**Ferredoxin--NADP reductase (SAUSA300_2319), Staphylococcus aureus**

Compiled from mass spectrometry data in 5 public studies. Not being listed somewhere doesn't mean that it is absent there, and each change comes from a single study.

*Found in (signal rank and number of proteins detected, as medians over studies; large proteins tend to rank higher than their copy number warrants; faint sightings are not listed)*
cultured cells	#1000 of 1700 (4 studies, 640 to 1300)

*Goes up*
500 µM 2,2-dipyridyl (6 h) vs untreated [Staphylococcus aureus USA300 LAC wild-type cells grown in TSB]: 5-fold (n=3)
6 µM L15 (5 h) vs DMSO [Staphylococcus aureus USA300 Lac (JE2) cells]: 2.3-fold (n=4)
growth on bovine serum vs growth on BHI [Staphylococcus aureus JE2 (MRSA) cultures grown on agar]: 4.8-fold (n=5)
growth in milk vs growth on BHI [Staphylococcus aureus JE2 (MRSA) cultures grown on agar]: 2.2-fold (n=5)

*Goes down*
growth in milk vs growth on bovine serum [Staphylococcus aureus JE2 (MRSA) cultures grown on agar]: 1.8-fold (n=5)